# Hacl1 – 2-hydroxyacyl-CoA lyase 1, Rattus norvegicus

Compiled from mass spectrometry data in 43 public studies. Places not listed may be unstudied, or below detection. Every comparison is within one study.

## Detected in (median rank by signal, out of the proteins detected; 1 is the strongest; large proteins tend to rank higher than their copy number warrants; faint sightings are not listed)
• primary hepatocytes  rank 210 of 2200 (1 study)
• liver  rank 360 of 3000 (14 studies, middle half 260 to 400)
• spermatocytes  rank 760 of 4300 (1 study)
• spermatids  rank 790 of 4200 (1 study)
• R28 cells  rank 1000 of 4200 (1 study)
• kidney  rank 1200 of 4000 (6 studies, 570 to 2200)
• oligodendrocyte precursor cells  rank 1200 of 3400 (1 study)
• Sertoli cells  rank 1300 of 4400 (1 study)
• testis  rank 1100 of 3000 (4 studies, 360 to 1800)
• kidney tubules  rank 1800 of 5900 (1 study)
• lateral septum  rank 1900 of 3800 (1 study)
• neurointermediate lobe of pituitary  rank 2700 of 7400 (2 studies, 2400 to 3000)
• INS-1E cells  rank 3200 of 10000 (1 study)
• spinal cord  rank 2300 of 4900 (3 studies, 1900 to 3500)
• prostate  rank 2500 of 3900 (1 study)
• trigeminal ganglion  rank 2900 of 4800 (1 study)
• glomerulus  rank 3300 of 6200 (1 study)
• NR8383 cells  rank 3300 of 6000 (1 study)
• heart  rank 3600 of 6700 (1 study)
• atrial cardiomyocytes  rank 3000 of 4400 (1 study)
• hippocampus  rank 4200 of 8500 (2 studies, 4100 to 4200)
• submandibular gland  rank 3100 of 4700 (1 study)
• INS-1 cells  rank 3200 of 5000 (1 study)
• frontal cortex  rank 3800 of 6700 (1 study)
• cardiomyocytes  rank 3600 of 5500 (1 study)
• cultured neuronal cells  rank 3900 of 6300 (1 study)
• bone marrow mesenchymal stromal cells  rank 4400 of 7300 (1 study)

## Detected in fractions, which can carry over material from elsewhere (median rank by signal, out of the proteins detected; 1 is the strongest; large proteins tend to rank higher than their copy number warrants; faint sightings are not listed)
• liver, microsomes  rank 510 of 5400 (1 study)
• INS-1E cells, membranes  rank 2200 of 9300 (1 study)

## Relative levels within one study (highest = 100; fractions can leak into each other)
• liver 100, kidney 15, testis 13, brain 5, down to spleen 1
• kidney 100, testis 58, lung 10
• fractions of INS-1E cells: membranes 100, whole 65, nucleus 22, cytoplasm 6

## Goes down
• 7-day myotubes vs undifferentiated myoblasts — membrane-enriched fraction of rat L6 myoblast cell line differentiated into myotubes — 1.5-fold (n=3)
• pregnancy (day 18 of gestation) vs non-pregnant — liver of adult female Wistar rats — 1.5-fold (n=7)
• ZSF1 obese HFpEF vs WKY control — liver of rats — 1.7-fold (n=5)

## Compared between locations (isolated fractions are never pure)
• cytoplasm vs total lysate — Rattus norvegicus INS-1E cells — 13-fold lower (n=3)
• nucleus vs total lysate — Rattus norvegicus INS-1E cells — 3.2-fold lower (n=3)
• kidney vs lung — Rattus norvegicus — 4.5-fold higher (n=8, technical repeats)
• kidney vs liver — Rattus norvegicus — 4.5-fold lower (n=3)
• tubules vs glomeruli, after ex vivo perifusion — Rattus norvegicus — 3.4-fold higher (n=3)
• liver vs brain — Rattus norvegicus — 19-fold higher (n=8, technical repeats)
• lung vs kidney — Rattus norvegicus — 10-fold lower (n=4)
• testis vs liver, both fresh frozen — Rattus norvegicus — 3.3-fold lower (n=4)
• testis vs kidney — Rattus norvegicus — 1.7-fold lower (n=4)